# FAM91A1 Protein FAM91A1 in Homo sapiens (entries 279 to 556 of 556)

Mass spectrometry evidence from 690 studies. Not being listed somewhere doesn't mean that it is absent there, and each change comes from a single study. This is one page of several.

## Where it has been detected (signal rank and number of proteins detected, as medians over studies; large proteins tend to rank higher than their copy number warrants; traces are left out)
• DU145 cells | #3100 of 6200 (2 studies, 2000 to 4200)
• UPMM3 cells | #2200 of 3200 (1 study)
• pancreatic neuroendocrine neoplasm | #3300 of 7000 (1 study)
• MDA-MB-415 cells | #2500 of 4000 (1 study)
• EOL-1 cells | #3000 of 5900 (1 study)
• HUVEC-CS cells | #3000 of 5900 (1 study)
• lung tumor | #3200 of 6600 (3 studies, 2700 to 4400)
• BT40 cells | #2700 of 4600 (1 study)
• tumor pericytes | #3000 of 5600 (1 study)
• OCI-AML2 cells | #2900 of 5200 (2 studies, 2600 to 3100)
• HepG2 cells | #3500 of 7800 (12 studies, middle half 3000 to 3900)
• OCI-AML3 cells | #2600 of 4500 (2 studies, 1800 to 3500)
• HBEC3-KT cells | #2700 of 4600 (1 study)
• CD4+ T cells | #3500 of 7700 (3 studies, 1800 to 5300)
• luminal progenitor cells | #3000 of 5800 (1 study)
• monocyte-derived mature dendritic cells (Homo sapiens with Human alphaherpesvirus 1) | #2500 of 3900 (1 study)
• testis | #3000 of 5700 (1 study)
• kidney | #3200 of 6400 (1 study)
• SK-MEL-239 cells | #2700 of 4700 (1 study)
• HFF-1 cells (Homo sapiens with Human betaherpesvirus 5) | #2800 of 5100 (1 study)
• JeKo-1 cells | #3000 of 5500 (1 study)
• HUVEC | #3500 of 7500 (4 studies, 2300 to 4900)
• LM3 cells | #2900 of 5300 (1 study)
• Huh7 cells (Homo sapiens with Severe acute respiratory syndrome coronavirus 2) | #3500 of 7600 (1 study)
• hepatic stellate cells | #3200 of 6400 (1 study)
• Huh7 cells (Homo sapiens with SARS coronavirus) | #3200 of 6500 (1 study)
• Flp-In T-REx 293 cells | #3700 of 8300 (1 study)
• skin organoid epidermis | #3400 of 7100 (1 study)
• THP-1 macrophages | #3000 of 5500 (7 studies, 2200 to 3600)
• embryonic stem cells | #3900 of 9000 (3 studies, 3700 to 4800)
• Huh7 cells | #3500 of 7500 (8 studies, middle half 2500 to 3700)
• pancreatic cancer cells | #3400 of 7000 (2 studies, 2400 to 4500)
• prostate cancer cells | #3700 of 8400 (2 studies, 3400 to 4100)
• colorectal cancer organoids | #3200 of 6300 (2 studies, 3000 to 3500)
• IMR-90 cells | #3500 of 7500 (1 study)
• urothelial tumoroids | #2500 of 3800 (1 study)
• A549 cells (Homo sapiens with Human adenovirus C serotype 5) | #3100 of 5600 (1 study)
• epidermis of skin equivalent | #2500 of 3700 (1 study)
• SCC13 cells | #2700 of 4400 (1 study)
• Capan-2 cells | #2900 of 4900 (1 study)
• PL-21 cells | #3200 of 5700 (1 study)
• SK-N-BE(2) cells (Homo sapiens with Human alphaherpesvirus 3) | #3100 of 5600 (1 study)
• ML-2 cells | #3200 of 5800 (1 study)
• peripheral blood mononuclear cells | #3300 of 6100 (4 studies, 2700 to 4300)
• pancreas | #3300 of 6200 (3 studies, 2000 to 3800)
• bone marrow plasma cells | #2900 of 4900 (2 studies, 2500 to 3400)
• memory T cells | #3100 of 5500 (1 study)
• SW480 cells | #3600 of 7400 (6 studies, 2400 to 4200)
• DKFZ-BT40 cells | #3200 of 5600 (1 study)
• Caco-2 cells | #3600 of 7100 (2 studies, 2900 to 4200)
• HEK293T cells | #3600 of 7000 (22 studies, middle half 3000 to 3700)
• HEL92.1.7 cells | #3200 of 5800 (1 study)
• iPSC-derived neuronal cells | #3700 of 7600 (1 study)
• MM6 cells | #3300 of 5900 (1 study)
• iPSC-derived cortical neurons | #2900 of 4600 (1 study)
• CD8+ CAR-T cells | #3400 of 6400 (1 study)
• iPSC-derived neurons | #3800 of 8100 (3 studies, 3400 to 4400)
• anterior lens capsule | #3200 of 5500 (1 study)
• CHME3 cells | #2600 of 3800 (1 study)
• jejunal mucosa | #3400 of 6400 (1 study)
• tumor | #3400 of 6200 (1 study)
• NCI-H2030 cells | #3200 of 5600 (2 studies, 3000 to 3400)
• dermal microvascular endothelial cells | #3500 of 6700 (2 studies, 3300 to 3700)
• A375R cells | #3200 of 5600 (1 study)
• monocyte-derived mature dendritic cells (Homo sapiens with Human alphaherpesvirus 2) | #2700 of 3900 (1 study)
• SK-MEL-147 cells | #3900 of 8000 (1 study)
• Caco-2 cells (Homo sapiens with Severe acute respiratory syndrome coronavirus 2) | #3400 of 6300 (2 studies, 2700 to 4100)
• Mono-Mac-6 cells | #3400 of 6000 (1 study)
• cultured adipocytes | #3400 of 6000 (1 study)
• colorectal tumor | #4300 of 10000 (1 study)
• T-ALL cells | #3800 of 7500 (1 study)
• MUTZ-3 cells | #2800 of 4200 (1 study)
• iPSC-derived astrocytes | #3600 of 6900 (3 studies, 3500 to 4200)
• Calu-3 cells | #3800 of 7400 (2 studies, 3400 to 4100)
• HAP1 cells | #3700 of 7100 (10 studies, middle half 3400 to 3800)
• DKFZ-BT66 cells | #3300 of 5700 (1 study)
• 22Rv1 cells | #3400 of 6000 (5 studies, 2300 to 3600)
• HMC3 cells | #3900 of 8100 (2 studies, 3500 to 4400)
• Panc 10.05 cells | #3200 of 5500 (1 study)
• valve interstitial cells | #3800 of 7600 (1 study)
• T cells | #3200 of 5100 (3 studies, 2500 to 3300)
• WaGa cells (Homo sapiens with Merkel cell polyomavirus) | #2900 of 4200 (1 study)
• bone marrow mesenchymal stromal cells | #3400 of 5800 (1 study)
• HepAD38 cells | #2900 of 4400 (1 study)
• SD-1 cells | #3300 of 5700 (1 study)
• embryoid bodies | #3800 of 7200 (1 study)
• ovarian tumor | #3800 of 7300 (3 studies, 3200 to 3900)
• SK-N-BE(2) cells | #3600 of 6600 (2 studies, 3300 to 3900)
• dermal fibroblasts | #3400 of 5900 (5 studies, 1800 to 4700)
• cerebral organoids | #3900 of 7500 (3 studies, 2400 to 4300)
• MEG-01 cells | #3800 of 7300 (2 studies, 3600 to 4100)
• colon goblet cells | #3700 of 6800 (1 study)
• trophoblast stem cells | #3200 of 5200 (2 studies, 2900 to 3500)
• SIG-M5 cells | #3400 of 5800 (1 study)
• OKF6/TERT1 cells | #2900 of 4100 (1 study)
• liver | #3500 of 6100 (2 studies, 3400 to 3700)
• THP-1 cells (Homo sapiens with Semliki Forest virus) | #3200 of 4900 (1 study)
• SKOV3-IP1 cells | #3600 of 6300 (1 study)
• A549-ACE2 cells (Homo sapiens with Severe acute respiratory syndrome coronavirus 2) | #3400 of 5700 (3 studies, 1300 to 3700)
• pancreatic stroma | #3300 of 5300 (1 study)
• AMO-1 cells | #3300 of 5300 (1 study)
• AsPC-1 cells | #3300 of 5300 (2 studies, 2400 to 4200)
• colon mucosa | #3200 of 4900 (1 study)
• OCI-AML5 cells | #3500 of 5900 (1 study)
• liver metastasis | #3800 of 7000 (1 study)
• Flp-In 293 cells | #4000 of 7700 (1 study)
• naive T cells | #3400 of 5400 (1 study)
• BLM cells | #4000 of 7700 (1 study)
• A549-ACE2 cells | #3500 of 5700 (3 studies, 1300 to 3700)
• patient-derived tumoroids | #3700 of 6600 (1 study)
• AC16 cells (Homo sapiens with Severe acute respiratory syndrome coronavirus 2) | #3000 of 4400 (1 study)
• iPSC-derived cardioids | #3100 of 4600 (1 study)
• K562 cells | #3900 of 7100 (14 studies, middle half 3200 to 4500)
• MIA PaCa-2 cells | #3700 of 6500 (6 studies, 3100 to 4500)
• A549-ACE2 cells (Homo sapiens with Severe acute respiratory syndrome-related coronavirus) | #3500 of 5700 (1 study)
• white matter | #3900 of 6900 (1 study)
• synovial fibroblasts | #3600 of 6000 (1 study)
• EA.hy926 cells | #4200 of 7900 (2 studies, 3900 to 4400)
• UT-7 cells | #3600 of 5900 (1 study)
• skin tumor | #3800 of 6500 (1 study)
• CD34+ hematopoietic stem/progenitor cells | #4000 of 7000 (1 study)
• hESC-derived organoids | #4000 of 7200 (1 study)
• cortical organoids | #3500 of 5400 (2 studies, 2900 to 4200)
• microglia | #4100 of 7200 (1 study)
• soleus muscle | #3600 of 5800 (1 study)
• AML cells | #3800 of 6300 (2 studies, 3800 to 3900)
• mesangial cells | #4000 of 6800 (1 study)
• gingival fibroblasts (Homo sapiens with Human alphaherpesvirus 1) | #3500 of 5200 (1 study)
• MFM223 and MDA-MB-231 cells | #4000 of 6900 (1 study)
• lung endothelial cells | #4500 of 8500 (1 study)
• iPSC-derived astrocytes (Homo sapiens with JC polyomavirus) | #4200 of 7600 (1 study)
• peripheral blood leukemia cells | #3600 of 5600 (3 studies, 2900 to 3700)
• neutrophils | #3400 of 5000 (1 study)
• breast | #3700 of 5900 (1 study)
• synovial membrane | #4000 of 7000 (1 study)
• aortic endothelial cells | #4500 of 8600 (1 study)
• midbrain organoids | #3900 of 6300 (1 study)
• pericytes | #3900 of 6500 (1 study)
• iPSC-derived microglia | #4000 of 6700 (2 studies, 3700 to 4300)
• HEK293 Flp-In cells | #4500 of 8400 (1 study)
• peripheral blood AML blasts | #3700 of 5500 (1 study)
• kidney endothelial cells | #4500 of 8500 (1 study)
• T-REx-293 cells | #4200 of 7100 (2 studies, 3300 to 5000)
• blood outgrowth endothelial cells | #4500 of 8300 (1 study)
• THP-1 cells | #3800 of 6000 (11 studies, middle half 2900 to 4100)
• NCI-H1975 cells | #4400 of 7900 (1 study)
• HEL cells | #3700 of 5500 (1 study)
• brain endothelial cells | #4600 of 8500 (1 study)
• liver endothelial cells | #4600 of 8400 (1 study)
• iPSC-derived endothelial cells | #4100 of 6700 (1 study)
• transplanted colon organoids | #4100 of 6700 (1 study)
• articular chondrocytes | #4300 of 7200 (1 study)
• PLB-985 cells | #3900 of 5900 (1 study)
• vertebra bone marrow | #3700 of 5400 (1 study)
• brain | #3700 of 5500 (2 studies, 3200 to 4300)
• LX-2 cells | #4300 of 7300 (2 studies, 4000 to 4600)
• induced neurons | #4400 of 7600 (3 studies, 2300 to 5000)
• OV231 cells | #4300 of 7200 (1 study)
• iPSC-derived myoblasts | #3800 of 5700 (1 study)
• LS174T cells | #3900 of 6000 (1 study)
• endothelial colony forming cells | #4600 of 8300 (1 study)
• granulosa cells | #3900 of 5700 (1 study)
• cerebral cortex | #3900 of 5600 (1 study)
• head and neck squamous cell carcinoma tumor | #4900 of 9200 (1 study)
• HFFF-TERT fibroblasts (Homo sapiens with human cytomegalovirus) | #4000 of 5800 (1 study)
• cardiac endothelial cells | #4800 of 8400 (1 study)
• leukemic stem/progenitor cells | #4700 of 7800 (1 study)
• EBC-1 cells | #4500 of 7100 (1 study)
• pericytes (Homo sapiens with Human immunodeficiency virus 1 with Severe acute respiratory syndrome coronavirus 2) | #4300 of 6500 (1 study)
• induced pluripotent stem cells | #4700 of 7900 (7 studies, 3700 to 5100)
• prefrontal cortex | #4900 of 8500 (1 study)
• mobilized peripheral blood CD34+ cells | #4900 of 8300 (1 study)
• iPSC-derived cardiomyocytes | #4400 of 6500 (3 studies, 3500 to 4800)
• liver sinusoidal endothelial cells | #4500 of 6800 (1 study)
• pericytes (Homo sapiens with Severe acute respiratory syndrome coronavirus 2) | #4400 of 6500 (1 study)
• iPSC-derived neural cells | #5100 of 8300 (1 study)
• adrenal gland | #4700 of 6900 (2 studies, 4200 to 5100)
• mammary xenograft tumor (Homo sapiens with Mus musculus) | #5400 of 8300 (1 study)
• iPSC-derived dopaminergic neurons | #5700 of 8800 (1 study)
• trophectoderm-like cells | #5800 of 8600 (1 study)

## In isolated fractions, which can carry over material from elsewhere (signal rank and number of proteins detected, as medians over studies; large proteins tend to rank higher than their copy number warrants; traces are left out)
• fibroblasts, organelles (Homo sapiens with Murine respirovirus) | #1400 of 6700 (1 study)
• fibroblasts, organelles | #1400 of 6700 (1 study)
• IMR-90 cells, insoluble fraction | #2000 of 7300 (1 study)
• engineered vascular tissue, ECM-enriched extract (guanidine) | #2200 of 7800 (1 study)
• A549 cells, late endosomes (Homo sapiens with Influenza A virus) | #2100 of 7200 (1 study)

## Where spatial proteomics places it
• nucleus (UniProt gives Golgi and cytoplasmic vesicle) | CFBE41o- cells
• cytosol | NCI-H2009 cells
• cytosol, including cytoskeleton | U251 cells
• endoplasmic reticulum (UniProt gives Golgi and cytoplasmic vesicle) | iNeurons

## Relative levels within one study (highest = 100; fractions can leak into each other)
• pleura cancer cell lines 100, thyroid cancer cells 88, biliary tract cancer cell lines 68, skin cancer cell lines 67, down to endometrium cancer cell lines 40
• SK-BR-3 cells 100, LCC2 cells 87, HCC1954 cells 77, MCF7 cells 77, down to HCC1187 cells 35
• HCC1419 cells 100, HCC1143 cells 75, SUM149PT cells 71, HCC38 cells 66, down to CAL-51 cells 44
• foreskin fibroblasts 100, embryoid bodies 50, induced pluripotent stem cells 45
• RKO cells 100, HT-29 cells 81, induced pluripotent stem cells 24
• foreskin fibroblasts 100, embryoid bodies 74, embryonic stem cells 55
• MOLM-13 cells 100, RS4;11 cells 98, KG-1a cells 95, KG-1 cells 90, down to SET-2 cells 25
• SH-4 cells 100, SK-MEL-1 cells 71, A375 cells 60, G-361 cells 45, down to RPMI-7951 cells 40
• U2OS cells 100, HCT116 cells 64, RPE1 cells 54, HEK293T cells 41
• HuH-1 cells 100, SNU-182 cells 83, PH5CH hepatocytes 54, PLC/PRF/5 cells 50, down to HLF cells 34
• LPS141 cells 100, A431 cells 87, MCF7 cells 83, SK-MEL-2 cells 73, down to K562 cells 25
• PANC-1 cells 100, HPAC cells 96, SW1990 cells 72, Panc 10.05 cells 55, down to AsPC-1 cells 34
• RKO cells 100, MCF7 cells 59, U2OS cells 47, GAMG cells 30, down to K562 cells 15
• HuH-1 cells 100, SNU-182 cells 82, PH5CH cells 53, PLC/PRF/5 cells 50, down to HLF cells 34
• JHOC-5 cells 100, ES-2 cells 87, KURAMOCHI cells 79, OVSAHO cells 77, down to A2780 cells 44
• fractions of MDA-MB-231 cells: small extracellular vesicles 100, blebbisomes 56, motile vesicles 51, large extracellular vesicles 32

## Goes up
• human A1847 ovarian cancer cells; thalidomide-degrader-resistant vs parental: 2.1× (n=4)
• human Calu-3 cells; SARS-CoV-2 infection (24 h) vs mock: 1.4× (n=3)
• 10-week cortical organoids differentiated from human induced pluripotent stem cells vs human induced pluripotent stem cells (UCLiOO017-A-1 line); cortical organoids (BrainPhys medium) vs undifferentiated iPSCs: 2.1× (n=3)
• embryoid bodies differentiated from human H9 embryonic stem cells vs human H9 embryonic stem cells; embryoid body differentiation vs undifferentiated stem cells: 1.3× (n=3)
• embryoid bodies differentiated from human HS980 embryonic stem cells vs human HS980 embryonic stem cells; embryoid body differentiation vs undifferentiated stem cells: 1.4× (n=3)
• induced hepatocytes differentiated from human iPSCs in culture vs human induced pluripotent stem cells; induced hepatocytes vs iPSCs, both control: 1.7× (n=5)
• human hiPSC-derived Ngn2-induced neurons vs human hiPSCs; Ngn2-induced neurons (18 days) vs hiPSCs: 3.6× (n=2)
• H9 human embryonic stem cells differentiating into induced neurons by NGN2 induction; day 1 vs day 0 of neuronal differentiation: 1.5× (n=2)
• H9 human embryonic stem cells differentiating into induced neurons by NGN2 induction; day 2 vs day 0 of neuronal differentiation: 1.9× (n=2)
• H9 human embryonic stem cells differentiating into induced neurons by NGN2 induction; day 4 vs day 0 of neuronal differentiation: 2× (n=2)
• H9 human embryonic stem cells differentiating into induced neurons by NGN2 induction; day 6 vs day 0 of neuronal differentiation: 1.9× (n=2); this study has 4 more such comparisons
• human H9 embryonic stem cell-derived induced neurons at day 20 of differentiation; ATG12 knockout vs wild type: 1.4× (n=4)
• human iPSC-derived endothelial cells vs human induced pluripotent stem cells; iPSC-derived endothelial cells (day 21) vs undifferentiated iPSCs: 3.1× (n=3)
• human induced pluripotent stem cells differentiated into keratinocytes in culture; day 17 of differentiation vs day 0: 2.3× (n=5)
• human KOLF2.1J iPSCs differentiated into neurons in culture; day 3 of neuronal differentiation vs undifferentiated iPSCs: 1.8× (n=5)
• human Ff-I01 iPSCs differentiated into hepatocyte-like cells in 2D culture; day 4 of differentiation vs day 0 iPSCs: 1.5× (n=2)
• human Ff-I01 iPSCs differentiated into hepatocyte-like cells in 2D culture; day 9 of differentiation vs day 0 iPSCs: 1.4× (n=3)
• human Ff-I01 iPSCs differentiated into hepatocyte-like cells in 2D culture; day 11 of differentiation vs day 0 iPSCs: 1.4× (n=3)
• human Ff-I01 iPSCs differentiated into hepatocyte-like cells in 2D culture; day 13 of differentiation vs day 0 iPSCs: 1.7× (n=3); this study has 2 more such comparisons
• liver tissue from patients with hepatocellular carcinoma; hepatocellular carcinoma tumor vs adjacent non-tumor tissue: 3.2× (n=124)
• liver tissue of hepatocellular carcinoma patients; hepatocellular carcinoma tumor vs matched adjacent non-tumor tissue: 3.3× (n=8)
• lung tissue of non-small cell lung cancer patients; lung tumor vs normal tumor-adjacent tissue: 1.7× (n=25)
• pancreatic cells differentiated in vitro from human embryonic stem cell line HUES8; day 59 duct-like organoids vs day 13 pancreatic progenitors: 1.4× (n=3)
• human PC3 prostate cancer cells vs human RWPE-1 benign prostate epithelial cells; PC3 prostate cancer cells vs benign RWPE-1 cells, both in MEM: 1.9× (n=3)
• human naive pluripotent stem cells differentiated in 2D culture toward trophectoderm; 2% DMSO vs N2B27 medium without DMSO: 1.7×

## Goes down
• human ASC/TERT1 adipose-derived mesenchymal stem cells carrying an empty vector; osteogenic induction for 14 days vs growth medium (day 0), mock control cells: 1.9× (n=3)
• human ASC/TERT1 adipose-derived mesenchymal stem cells carrying a control shRNA vector; osteogenic induction for 14 days vs growth medium (day 0), control shRNA cells: 1.6× (n=3)
• chromatin fraction of human BLaER1 cells; 24 h after induction vs uninduced, both DMSO vehicle: 1.6× (n=3)
• human HepG2 cells; simvastatin (25 µM, 48 h) vs vehicle control: quantified only in control (n=3, technical repeats)
• human K029A melanoma cells; chronic BRAF-inhibitor resistant vs parental, both DMSO-treated: 1.4× (n=3)
• immortalized human KM155C25 skeletal muscle satellite cells; differentiation day 2 (48 h) vs proliferating myoblasts (day -1): 1.4× (n=3)
• immortalized human KM155C25 skeletal muscle satellite cells; differentiation day 3 (72 h) vs proliferating myoblasts (day -1): 1.5× (n=3)
• immortalized human KM155C25 skeletal muscle satellite cells; differentiation day 4 (96 h) vs proliferating myoblasts (day -1): 1.5× (n=3)
• primary human myotubes differentiated in culture from skeletal muscle myoblasts in serum-free medium; IGF1 supplementation vs none, day 5 of differentiation: 1.7× (n=4)
• primary human myotubes differentiated in culture from skeletal muscle myoblasts in serum-free medium; day 10 vs day 1 of differentiation, without IGF1: 6.6× (n=4)
• primary human myotubes differentiated in culture from skeletal muscle myoblasts in serum-free medium; day 10 vs day 1 of differentiation, with IGF1: 4.9× (n=4)
• chromatin fraction of human U2OS cells; H2O2 (60 min) vs untreated: 1.7× (n=4)

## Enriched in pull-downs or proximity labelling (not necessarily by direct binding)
• streptavidin pull-downs from human A2780 ovarian cancer cells expressing mycBirA*; mycBirA*-Rab11a vs mycBirA* alone: 5.8× (n=4)
• streptavidin pull-downs from human A2780 ovarian cancer cells expressing mycBirA*; mycBirA*-Rab25 vs mycBirA* alone: 4× (n=4)
• anti-HA immunoprecipitates from human ARPE19 cells with doxycycline-inducible CLN3-HA; CLN3-HA pull-down under starvation vs control pull-down: 3.3× (n=3)
• anti-ADAR1 pull-downs from human Flp-In T-REx 293 cells vs anti-IgG pull-downs from human Flp-In T-REx 293 cells; anti-ADAR1 IP vs IgG IP: quantified only in ADAR1 IP (n=6)
• anti-HA pull-downs from human HEK293T cells; HA-GABARAP-L2 WT pull-down vs HA-only control: quantified only in GABARAP-L2 WT (n=3)
• streptavidin pull-downs from human HEK293T cells transiently expressing BirA* fusion proteins; BirA*-LSD1 pull-down vs BirA*-NLS: 3.6× (n=3)
• streptavidin pull-downs from human HEK293T cells transiently expressing BirA* fusion proteins; BirA*-CoREST1 pull-down vs BirA*-NLS: 2.3× (n=3)
• anti-FLAG pull-downs from human HEK293T cells; FLAG-GABARAPL1 pull-down vs control: quantified only in GABARAPL1 WT (n=2)
• BioID2 streptavidin pull-downs from human HEK293T cells; BioID2-LRRK2 pull-down vs BioID2 tag alone: 2.4× (n=9)
• streptavidin BioID pull-downs from human LX-2 hepatic stellate cells; BirA-TAZ pull-down vs BirA empty: 2.1× (n=3)
• streptavidin pull-downs from a human pancreatic cell line (KP4, Suit-2 or h6c7) expressing BirA* constructs; BirA*-KRasG12V pull-down vs BirA* alone, cells on plastic dishes: 2.5× (n=3)

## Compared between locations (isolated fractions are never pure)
• Homo sapiens A549 cells; late vs early endosomes, infected without amphotericin B: 1.9× higher (n=3)
• Homo sapiens CD4+ T cells; nucleus vs cytosol, resting cells: 2× lower (n=3)
• Homo sapiens CD4+ T cells; membrane/organelle fraction vs cytosol, resting cells: 1.4× lower (n=3)
• Homo sapiens; fibroblasts vs iPSCs: 2.2× higher (n=3)
• Homo sapiens; foreskin fibroblasts vs H9 embryonic stem cells: 1.8× higher (n=3)
• Homo sapiens; foreskin fibroblasts vs HS980 embryonic stem cells: 1.7× higher (n=3)
• Homo sapiens HEK293F cells; nuclear fraction vs cytoplasmic fraction: 1.9× lower (n=4)
• Homo sapiens; HT-29 cells vs iPSCs: 3.4× higher (n=3)
• extracellular vesicles from human MDA-MB-231 breast cancer cells; MoVes vs small EVs: 1.9× lower (n=3)
• human neural stem cells; nucleus vs whole cell input: 1.5× lower (n=4)
• human neural stem cells; nucleus vs cytosol: 1.9× lower (n=4)
• Homo sapiens; RKO cells vs iPSCs: 4.1× higher (n=3)

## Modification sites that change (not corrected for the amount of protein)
• S332 phosphorylation (Q658Y4): washed blood platelets from healthy adult volunteers; CRP-XL (10 µg/ml, 5 min) vs resting: 4.4× higher (n=5)
• S332 phosphorylation (Q658Y4): human pancreatic ductal adenocarcinoma cells; copanlisib (24 h) vs vehicle control (24 h): 1.7× higher (n=3)
• S332 phosphorylation (Q658Y4): human pancreatic ductal adenocarcinoma cells; copanlisib plus subasumstat (24 h) vs vehicle control (24 h): 2× higher (n=3)
• S340 phosphorylation (Q658Y4): human OVCAR5 ovarian cancer cells; cisplatin for 24 h vs untreated, V5-CT45 cells: 2.7× higher (n=4)
• S355 phosphorylation (Q658Y4): human cardiac myocytes (HCM) in culture; 10% serum (10 min) vs untreated: 2.1× higher (n=4)
• S355 phosphorylation (Q658Y4): human OVCAR5 ovarian cancer cells; cisplatin for 24 h vs untreated, V5 control cells: 1.9× higher (n=4)
• S355 phosphorylation (Q658Y4): human OVCAR5 ovarian cancer cells; cisplatin for 24 h vs untreated, V5-CT45 cells: 2.3× higher (n=4)
• S355 phosphorylation (Q658Y4): human SU-DHL-4 cells; additional 10% serum (10 min) vs untreated: 1.6× higher (n=4)
• S364 phosphorylation (Q658Y4): human OVCAR5 ovarian cancer cells; cisplatin for 24 h vs untreated, V5 control cells: 3.2× higher (n=4)
• S671 phosphorylation (Q658Y4): human NCI-H358 lung cancer cells; MRTX1257 (24 h) vs DMSO: 2.1× lower (n=4)
• S671 and/or S674 phosphorylation (Q658Y4): differentiated human SGBS adipocytes at day 12 vs human SGBS preadipocytes; differentiated adipocytes (solvent) vs preadipocytes: 11× lower (n=4)
• S674 phosphorylation (Q658Y4): human BL-2 Burkitt lymphoma cells; 30 min anti-IgM stimulation vs unstimulated, both with DMSO solvent: 3× higher (n=2)
• S829 phosphorylation (Q658Y4): human OVCAR5 ovarian cancer cells; cisplatin for 24 h vs untreated, V5 control cells: 2.5× lower (n=4)